Uncharacterized protein (PF3D7_0710700), Plasmodium falciparum

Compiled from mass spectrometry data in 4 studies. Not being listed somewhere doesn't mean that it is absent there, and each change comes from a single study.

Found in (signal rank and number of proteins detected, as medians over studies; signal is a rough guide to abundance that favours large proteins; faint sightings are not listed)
  gametocytes [rank 980 of 4300 (1 study)]
  cultured cells [rank 2000 of 3800 (2 studies, 1400 to 2500)]
  cultured cells (Plasmodium falciparum with Homo sapiens) [rank 1700 of 2500 (1 study)]
  asexual blood stage (Plasmodium falciparum with Homo sapiens) [rank 3300 of 5900 (1 study)]

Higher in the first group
  GID2 knockout vs wild type [Plasmodium falciparum parasites in cultured human red blood cells, whole cell lysate]: 1.7-fold (n=5)